Title: Mus musculus Klhl13 – Kelch-like protein 13 [Q80TF4]

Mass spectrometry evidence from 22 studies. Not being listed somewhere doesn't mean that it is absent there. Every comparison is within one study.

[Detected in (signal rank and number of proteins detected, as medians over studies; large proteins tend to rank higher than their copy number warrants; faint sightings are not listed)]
- spinal cord neural stem cells: no. 1900 of 5400 (1 study)
- oocytes: no. 2300 of 3600 (2 studies, 2100 to 2500)
- embryonic stem cells: no. 2900 of 6000 (10 studies, middle half 2000 to 4300)
- NIH-3T3 cells: no. 3100 of 5700 (1 study)
- gastruloids: no. 3200 of 5000 (1 study)
- iKras PDAC cells: no. 3400 of 5100 (1 study)
- mini-oocytes: no. 3800 of 6000 (1 study)
- brain: no. 4600 of 8300 (1 study)

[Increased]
- 24 h of epiblast-like cell induction vs untreated [mouse embryonic stem cells (E14TG2a) differentiated towards epiblast-like cells]: 1.5× (n=4)
- serum/LIF steady state vs 2iL ground state [mouse E14Tg2a embryonic stem cells]: 2.1× (n=3)
- epiblast-like stem cells (72 h) vs 2iL ground state [mouse E14Tg2a embryonic stem cells]: 3.7× (n=3)
- 2iL to serum/LIF for 3 days vs 2iL [mouse E14Tg2a embryonic stem cells]: 6.8× (n=3)
- 2iL to serum/LIF for 7 days vs 2iL [mouse E14Tg2a embryonic stem cells]: 4.7× (n=3)
- Lsd1 knockout vs wild type [mouse CCE embryonic stem cells]: 1.5× (n=4)
- postnatal day 5 vs day 2 [oocytes isolated from mouse ovaries]: 4.9× (n=6)
- postnatal day 15 vs day 10 [oocytes isolated from mouse ovaries]: 1.6× (n=6)
- ERK inhibitor (24 h) vs DMSO [primary myoblasts isolated from mouse gastrocnemius muscle and expanded in culture]: 2.5× (n=3)

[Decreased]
- 72 h of epiblast-like cell induction vs untreated [mouse embryonic stem cells (E14TG2a) differentiated towards epiblast-like cells]: 2.4× (n=4)
- Klhl13 and Dusp9 heterozygous deletion vs XX wild type [female 1.8 XX mouse embryonic stem cells]: 2.8× (n=6)
- mTOR inhibitor (48 h) vs untreated [mouse E14 embryonic stem cells]: 2.6× (n=3)
- wild-type LSD1 rescue vs Lsd1 knockout [mouse CCE embryonic stem cells]: 1.5× (n=4)
- catalytic-mutant LSD1 (A540E/K662A) rescue vs Lsd1 knockout [mouse CCE embryonic stem cells]: 1.4× (n=4)
- 72 h vs 0 h [mouse embryonic stem cell-derived gastruloids]: 4.5× (n=3)
- 96 h vs 0 h [mouse embryonic stem cell-derived gastruloids]: 6.8× (n=3)
- 120 h vs 0 h [mouse embryonic stem cell-derived gastruloids]: 3.3× (n=3)
- Kras G12D induction (doxycycline 24 h) vs uninduced [mouse iKras pancreatic ductal adenocarcinoma cells]: 3.2× (n=2)

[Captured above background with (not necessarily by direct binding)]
- GFP-Klhl13 Kelch domain pull-down vs GFP alone [anti-GFP pull-downs from female 1.8XX mouse embryonic stem cells with homozygous Klhl13 deletion expressing GFP-tagged constructs]: 95× (n=3)
- FLAG-Egr1-uORF pull-down vs NIF control pull-down, without cLTP [anti-FLAG pull-downs from cultured mouse primary neurons]: quantified only in uORF basal (n=3)
- FLAG-Egr1-uORF pull-down vs NIF control pull-down, with 1 h cLTP [anti-FLAG pull-downs from cultured mouse primary neurons]: quantified only in uORF cLTP (n=3)